Title: Arabidopsis thaliana NIA1 – Nitrate reductase [NADH] 1 [P11832]

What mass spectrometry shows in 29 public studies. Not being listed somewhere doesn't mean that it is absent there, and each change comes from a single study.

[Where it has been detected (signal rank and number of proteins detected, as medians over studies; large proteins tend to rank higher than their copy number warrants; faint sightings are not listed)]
  seedling (Arabidopsis thaliana with Actinacidiphila cocklensis) [#1100 of 2400 (1 study)]
  seedling (Arabidopsis thaliana with Actinacidiphila bryophytorum) [#1100 of 2400 (1 study)]
  root [#2000 of 6600 (5 studies, 1800 to 5600)]
  shoot [#2100 of 5200 (4 studies, 1600 to 2400)]
  whole plant [#2000 of 4800 (4 studies, 1100 to 6800)]
  seedling [#2100 of 4500 (10 studies, middle half 1600 to 2800)]
  rosette [#2700 of 4600 (2 studies, 2600 to 2900)]

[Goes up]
  Cvi-0 vs Col-0, imbibed seeds, polysomal fraction, in seeds of Arabidopsis thaliana accession Cvi-0 vs seeds of Arabidopsis thaliana accession Col-0: 3.9-fold (n=3)
  24 h white light vs 0 h (etiolated), in whole seedlings of Arabidopsis thaliana Col-0 grown 3 days in the dark: 1.7-fold (n=3)
  heterozygous uS10c deletion vs wild type, in 3-day-old Arabidopsis thaliana seedlings: 1.6-fold (n=3)

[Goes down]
  150 mM NaCl for 2 days vs untreated, in Col-0, in seedlings of Arabidopsis thaliana Col-0: 5.8-fold (n=3)
  snap33-1 mutant vs wild type, in 12-day-old Arabidopsis thaliana seedlings: 2.6-fold (n=3)
  cycloheximide (24 h) vs no cycloheximide (24 h), wild type, in 15-day-old Arabidopsis thaliana Col-0 seedlings grown on MS agar with 1% sucrose: 2.9-fold (n=5)
  carbon starvation vs control with carbon, in Arabidopsis thaliana Col-0 plants: 19-fold (n=4)
  nitrogen starvation vs control with nitrogen, in Arabidopsis thaliana Col-0 plants: 4.9-fold (n=4)
  carbon starvation vs control with carbon, in atg5 knockout, in Arabidopsis thaliana plants: 7.5-fold (n=4)
  nitrogen starvation vs control with nitrogen, in atg5 knockout, in Arabidopsis thaliana plants: 9-fold (n=4); this study has 4 more such comparisons

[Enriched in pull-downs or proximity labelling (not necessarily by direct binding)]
  GFP-FREE1 pull-down vs GFP alone, in anti-GFP pull-downs from Arabidopsis thaliana seedlings: quantified only in GFP-FREE1 (n=3)
  PNET1-TurboID pull-down vs wild type, in streptavidin pull-downs of biotinylated proteins from 4-day-old Arabidopsis thaliana seedlings: 5.8-fold (n=2)
  AHA-labelled click enrichment vs no-AHA control, in click-enriched newly synthesized proteins from Arabidopsis thaliana seedlings: 5.7-fold (n=4)
  RSB-TurboID pull-down vs YFP-TurboID control, in streptavidin pull-downs from biotin-treated Arabidopsis thaliana seedlings expressing TurboID fusions: 2.2-fold (n=3)

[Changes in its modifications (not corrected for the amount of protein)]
  K123 ubiquitination (K-ε-GG) (P11832): dexamethasone (10 µM, 6 h, VND7 induction) vs mock, in VND7-VP16-GR line, in 10-day-old Arabidopsis thaliana seedlings: quantified only in VND7 mock (n=4)
  K842 ubiquitination (K-ε-GG) (P11832): dexamethasone (10 µM, 6 h, VND7 induction) vs mock, in VND7-VP16-GR line, in 10-day-old Arabidopsis thaliana seedlings: quantified only in VND7 mock (n=4)
  S537 phosphorylation (P11832): ZT12 vs ZT0 in wild type, in rosettes of Arabidopsis thaliana plants: 4.4-fold lower (n=4)